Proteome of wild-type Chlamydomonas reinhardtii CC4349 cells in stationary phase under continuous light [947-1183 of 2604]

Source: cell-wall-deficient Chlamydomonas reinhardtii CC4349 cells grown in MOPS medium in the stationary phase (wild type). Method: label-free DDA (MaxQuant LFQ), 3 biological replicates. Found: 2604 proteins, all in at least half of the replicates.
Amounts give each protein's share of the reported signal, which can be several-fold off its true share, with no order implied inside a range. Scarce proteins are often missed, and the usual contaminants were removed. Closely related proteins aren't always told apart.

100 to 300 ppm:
• ATPF2 ATP synthase subunit b', chloroplastic
• CHLRE_01g004950v5 DJ-1/PfpI domain-containing protein
• CHLRE_01g007600v5 Chalcone-flavonone isomerase family protein
• CHLRE_01g007774v5 RING-type domain-containing protein
• CHLRE_01g011500v5 MPN domain-containing protein
• CHLRE_01g012150v5 peptidylprolyl isomerase
• CHLRE_01g027550v5 Cytochrome P450
• CHLRE_01g047550v5 Uncharacterized protein
• CHLRE_01g047800v5 Uncharacterized protein
• CHLRE_02g075400v5 Uncharacterized protein
• CHLRE_02g077350v5 Histidinol dehydrogenase, chloroplastic
• CHLRE_02g085950v5 Uncharacterized protein
• CHLRE_02g087600v5 Uncharacterized protein
• CHLRE_02g094100v5 Thioredoxin domain-containing protein
• CHLRE_02g095146v5 Uncharacterized protein
• CHLRE_02g100200v5 Mitochondrial NADH:ubiquinone oxidoreductase 19 kDa subunit
• CHLRE_02g110350v5 C2 domain-containing protein
• CHLRE_03g145547v5 NADH-cytochrome b5 reductase
• CHLRE_03g145967v5 tRNA-binding domain-containing protein
• CHLRE_03g146487v5 Uncharacterized protein
• CHLRE_03g149250v5 Isocitrate lyase
• CHLRE_03g150300v5 EF-hand domain-containing protein
• CHLRE_03g155650v5 Clathrin light chain
• CHLRE_03g165700v5 pyruvate decarboxylase
• CHLRE_03g168700v5 Phosphoglycolate phosphatase
• CHLRE_03g172850v5 Cysteine synthase
• CHLRE_03g176100v5 Uncharacterized protein
• CHLRE_03g176250v5 V-type proton ATPase subunit
• CHLRE_03g179860v5 SAM-dependent MTase RsmB/NOP-type domain-containing protein
• CHLRE_03g192850v5 RNA cytidine acetyltransferase
• CHLRE_03g202113v5 Phosphoribosylaminoimidazole-succinocarboxamide synthase, chloroplastic
• CHLRE_03g204350v5 ATP-dependent Clp protease proteolytic subunit
• CHLRE_04g220350v5 V-type proton ATPase subunit a
• CHLRE_05g232200v5 NADH:ubiquinone reductase (non-electrogenic)
• CHLRE_05g232750v5 non-specific serine/threonine protein kinase
• CHLRE_05g245550v5 1-phosphatidylinositol 4-kinase
• CHLRE_06g250902v5 methionine synthase
• CHLRE_06g255100v5 Uncharacterized protein
• CHLRE_06g259100v5 Uncharacterized protein
• CHLRE_06g259450v5 Uncharacterized protein
• CHLRE_06g260950v5 Uncharacterized protein
• CHLRE_06g273750v5 ABC transporter domain-containing protein
• CHLRE_06g276550v5 Histone H2B
• CHLRE_06g278148v5 2-hydroxy-3-oxopropionate reductase
• CHLRE_06g279400v5 Carboxypeptidase
• CHLRE_06g286250v5 Mitochondrial carrier protein
• CHLRE_07g330300v5 RRM domain-containing protein
• CHLRE_07g335300v5 3-oxoacyl-[acyl-carrier-protein] synthase
• CHLRE_07g336200v5 ubiquitinyl hydrolase 1
• CHLRE_07g352650v5 RRM domain-containing protein
• CHLRE_08g360050v5 Uncharacterized protein
• CHLRE_08g362650v5 Uncharacterized protein
• CHLRE_08g364300v5 VWFA domain-containing protein
• CHLRE_08g373100v5 Cytochrome P450
• CHLRE_08g375200v5 EF-hand domain-containing protein
• CHLRE_08g382800v5 Uncharacterized protein
• CHLRE_09g392282v5 Uncharacterized protein
• CHLRE_09g392500v5 BAR domain-containing protein
• CHLRE_09g393136v5 ENTH domain-containing protein
• CHLRE_09g394350v5 Uncharacterized protein
• CHLRE_09g394399v5 Sas10 C-terminal domain-containing protein
• CHLRE_09g394850v5 LrgB-like protein
• CHLRE_09g400050v5 Uncharacterized protein
• CHLRE_09g401515v5 FAD-binding FR-type domain-containing protein
• CHLRE_09g402300v5 Uncharacterized protein
• CHLRE_09g402450v5 26S proteasome regulatory subunit 6B homolog
• CHLRE_09g410650v5 ATP phosphoribosyltransferase
• CHLRE_10g422300v5 thioredoxin-dependent peroxiredoxin
• CHLRE_10g428050v5 Uncharacterized protein
• CHLRE_10g433000v5 glycine--tRNA ligase
• CHLRE_10g435300v5 Probable M18 family aminopeptidase 2
• CHLRE_10g439150v5 AAA+ ATPase domain-containing protein
• CHLRE_10g447100v5 Mitochondrial glycoprotein
• CHLRE_10g448500v5 Isochorismatase-like domain-containing protein
• CHLRE_10g451400v5 Molybdopterin biosynthesis protein CNX1
• CHLRE_11g467700v5 Uroporphyrinogen decarboxylase
• CHLRE_11g467767v5 NADH dehydrogenase [ubiquinone] 1 alpha subcomplex subunit 12
• CHLRE_11g467778v5 uracil phosphoribosyltransferase
• CHLRE_11g468550v5 V-type proton ATPase subunit G
• CHLRE_11g476050v5 AAA+ ATPase domain-containing protein
• CHLRE_11g478700v5 peptidylprolyl isomerase
• CHLRE_12g483650v5 Protein kinase domain-containing protein
• CHLRE_12g484700v5 Uncharacterized protein
• CHLRE_12g487100v5 methionine--tRNA ligase
• CHLRE_12g494100v5 Uncharacterized protein
• CHLRE_12g495650v5 Guanine nucleotide-binding protein subunit beta-like protein
• CHLRE_12g496750v5 NADH:ubiquinone oxidoreductase subunit 8
• CHLRE_12g498100v5 Eukaryotic translation initiation factor 3 subunit E
• CHLRE_12g498450v5 RCC1-like domain-containing protein
• CHLRE_12g503500v5 Golgi apparatus protein 1
• CHLRE_12g504950v5 Uricase
• CHLRE_12g508000v5 Protein TIC 40, chloroplastic
• CHLRE_12g508050v5 ARID domain-containing protein
• CHLRE_12g508500v5 Peptidase M20 dimerisation domain-containing protein
• CHLRE_12g508900v5 Mitogen-activated protein kinase
• CHLRE_12g522300v5 EF-hand domain-containing protein
• CHLRE_12g522450v5 Uncharacterized protein
• CHLRE_12g536550v5 Uncharacterized protein
• CHLRE_12g538100v5 Uncharacterized protein
• CHLRE_12g539100v5 RNA helicase
• CHLRE_12g542350v5 UspA domain-containing protein
• CHLRE_12g550400v5 Uncharacterized protein
• CHLRE_12g555450v5 Inositol polyphosphate multikinase
• CHLRE_12g555550v5 Gelsolin-like domain-containing protein
• CHLRE_12g557250v5 Dynamin N-terminal domain-containing protein
• CHLRE_12g558700v5 Nucleoside diphosphate kinase
• CHLRE_12g560800v5 Peptidase M20 dimerisation domain-containing protein
• CHLRE_13g567800v5 Serine/threonine protein phosphatase 2A regulatory subunit
• CHLRE_13g576400v5 Uncharacterized protein
• CHLRE_13g592450v5 Coatomer subunit epsilon
• CHLRE_13g602350v5 indole-3-glycerol-phosphate synthase
• CHLRE_13g603000v5 PDEase domain-containing protein
• CHLRE_13g605650v5 Aldehyde dehydrogenase domain-containing protein
• CHLRE_14g614850v5 Flagellar associated protein
• CHLRE_14g617826v5 Mitochondrial NADH:ubiquinone oxidoreductase 23 kDa subunit
• CHLRE_14g619166v5 non-specific serine/threonine protein kinase
• CHLRE_14g625750v5 Uncharacterized protein
• CHLRE_14g627850v5 4-hydroxy-tetrahydrodipicolinate reductase
• CHLRE_15g638400v5 UspA domain-containing protein
• CHLRE_15g643550v5 pyridoxal 5'-phosphate synthase (glutamine hydrolyzing)
• CHLRE_16g670300v5 Suppressor of forked domain-containing protein
• CHLRE_16g674964v5 Pirin-like protein
• CHLRE_16g679500v5 NADH:ubiquinone oxidoreductase B8 subunit
• CHLRE_16g680000v5 Uncharacterized protein
• CHLRE_16g682800v5 Uncharacterized protein
• CHLRE_16g685400v5 Uncharacterized protein
• CHLRE_16g692901v5 CobW C-terminal domain-containing protein
• CHLRE_16g694400v5 Mce/MlaD domain-containing protein
• CHLRE_16g695050v5 Uncharacterized protein
• CHLRE_17g704850v5 adenine phosphoribosyltransferase
• CHLRE_17g708300v5 PCI domain-containing protein
• CHLRE_17g709850v5 Probable acetate kinase
• CHLRE_17g722150v5 3-ketoacyl-CoA synthase
• CHLRE_17g723650v5 acetyl-CoA C-acyltransferase
• CHLRE_17g727700v5 RNA helicase
• CHLRE_17g738200v5 PRC-barrel domain-containing protein
• CHLRE_26g756797v5 Proteasome subunit beta
• Cre01.g065822.t1.1
• Cre03.g154350.t1.2
• Cre09.g393150.t1.2
• Cre09.g415700.t1.2
• Cre12.g499500.t1.1
• H2A-II Histone H2A
• RSP2 Flagellar radial spoke protein 2
• TOC34 Translocase of chloroplast 34 homolog, chloroplastic

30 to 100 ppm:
• CHLREDRAFT_190403 Mitochondrial cardiolipin hydrolase
• CHLRE_01g017300v5 Uncharacterized protein
• CHLRE_01g030200v5 PPM-type phosphatase domain-containing protein
• CHLRE_01g030850v5 Proteasome subunit alpha type
• CHLRE_02g073200v5 Threonine dehydratase
• CHLRE_02g073650v5 Pre-mRNA-processing factor 19
• CHLRE_02g078100v5 Eukaryotic translation initiation factor 5B
• CHLRE_02g078966v5 AAA+ ATPase domain-containing protein
• CHLRE_02g079700v5 aspartate carbamoyltransferase
• CHLRE_02g080900v5 glutaredoxin-dependent peroxiredoxin
• CHLRE_02g086887v5 Peptidase S59 domain-containing protein
• CHLRE_02g091550v5 Uncharacterized protein
• CHLRE_02g107300v5 4-hydroxy-tetrahydrodipicolinate synthase
• CHLRE_02g108450v5 Uncharacterized protein
• CHLRE_02g119150v5 PH domain-containing protein
• CHLRE_03g184700v5 Peptidase C14 caspase domain-containing protein
• CHLRE_03g195650v5 Small ribosomal subunit protein uS10 domain-containing protein
• CHLRE_03g197650v5 Plastid lipid-associated protein/fibrillin conserved domain-containing protein
• CHLRE_04g213251v5 Uncharacterized protein
• CHLRE_04g226250v5 Protein kinase domain-containing protein
• CHLRE_05g230850v5 Uncharacterized protein
• CHLRE_05g234700v5 Pyruvate kinase
• CHLRE_06g252450v5 Uncharacterized protein
• CHLRE_06g262700v5 Cytochrome b-c1 complex subunit 7
• CHLRE_06g269650v5 CBM20 domain-containing protein
• CHLRE_06g279850v5 NAD(P)-binding domain-containing protein
• CHLRE_06g292550v5 Serine/threonine-protein phosphatase
• CHLRE_06g294450v5 NADP-dependent oxidoreductase domain-containing protein
• CHLRE_06g294750v5 Uncharacterized protein
• CHLRE_06g303300v5 Peptidyl-prolyl cis-trans isomerase CYP38-like PsbQ-like domain-containing protein
• CHLRE_07g315750v5 Ketoreductase domain-containing protein
• CHLRE_07g342350v5 Phosphodiesterase
• CHLRE_08g365400v5 50S ribosomal protein L31
• CHLRE_08g365632v5 PPM-type phosphatase domain-containing protein
• CHLRE_08g368450v5 Ribophorin II
• CHLRE_08g385200v5 Small nuclear ribonucleoprotein E
• CHLRE_09g390615v5 Fungal lipase-type domain-containing protein
• CHLRE_09g399912v5 ERD4-related membrane protein
• CHLRE_09g402950v5 Armadillo-like repeats domain-containing protein
• CHLRE_09g403900v5 HNH nuclease domain-containing protein
• CHLRE_09g410250v5 Uncharacterized protein
• CHLRE_10g439900v5 Uncharacterized protein
• CHLRE_10g442800v5 Uncharacterized protein
• CHLRE_11g467597v5 ABC transporter domain-containing protein
• CHLRE_11g467617v5 Uncharacterized protein
• CHLRE_11g467755v5 NAD(P)-binding domain-containing protein
• CHLRE_11g467773v5 Uncharacterized protein
• CHLRE_11g467781v5 ABC transporter domain-containing protein
• CHLRE_11g475000v5 Intraflagellar transport protein 121
• CHLRE_12g484200v5 Uncharacterized protein
• CHLRE_12g492300v5 NADH:ubiquinone oxidoreductase subunit 10
• CHLRE_12g494350v5 Transmembrane 9 superfamily member
• CHLRE_12g503650v5 Methyltransferase type 11 domain-containing protein
• CHLRE_12g507150v5 Uncharacterized protein
• CHLRE_12g513750v5 Glutaredoxin domain-containing protein
• CHLRE_12g517400v5 Uncharacterized protein
• CHLRE_12g527550v5 Uncharacterized protein
• CHLRE_12g533050v5 CP-type G domain-containing protein
• CHLRE_12g541800v5 Prolyl endopeptidase
• CHLRE_12g551800v5 Nudix hydrolase domain-containing protein
• CHLRE_12g554850v5 Uncharacterized protein
• CHLRE_13g577850v5 Uncharacterized protein
• CHLRE_13g589450v5 VWFA domain-containing protein
• CHLRE_14g611150v5 Sm protein B
• CHLRE_14g614100v5 Dolichyl-diphosphooligosaccharide--protein glycosyltransferase 48 kDa subunit
• CHLRE_14g626200v5 procollagen-proline 4-dioxygenase
• CHLRE_15g638954v5 RAP domain-containing protein
• CHLRE_16g657650v5 Uncharacterized protein
• CHLRE_16g673729v5 Uncharacterized protein
• CHLRE_16g674950v5 Amine oxidase domain-containing protein
• CHLRE_16g676314v5 Eukaryotic translation initiation factor 3 subunit H
• CHLRE_16g688050v5 Uncharacterized protein
• CHLRE_16g691450v5 Uncharacterized protein
• CHLRE_16g691552v5 NADH:ubiquinone reductase (non-electrogenic)
• CHLRE_16g693700v5 UBC core domain-containing protein
• CHLRE_17g697650v5 Prolyl endopeptidase
• CHLRE_17g699000v5 Phosphate acetyltransferase
• CHLRE_17g710100v5 Ribosome biogenesis protein WDR12 homolog
• CHLRE_17g714050v5 Histone H2B
• CHLRE_17g717800v5 Nuclear pore protein
• CHLRE_17g721300v5 Uncharacterized protein
• CHLRE_17g726150v5 AAA+ ATPase domain-containing protein
• CHLRE_17g733250v5 peptidylprolyl isomerase
• CHLRE_17g741000v5 Translocon-associated protein subunit alpha
• CHLRE_17g742200v5 Regulator of chromosome condensation
• CHLRE_24g755197v5 Uncharacterized protein
• Cre01.g066552.t1.1
• Cre10.g439400.t1.1
• Cre13.g572700.t1.2
• P04352 Calmodulin
• RSP1 Flagellar radial spoke protein 1
• YPTC5 GTP-binding protein YPTC5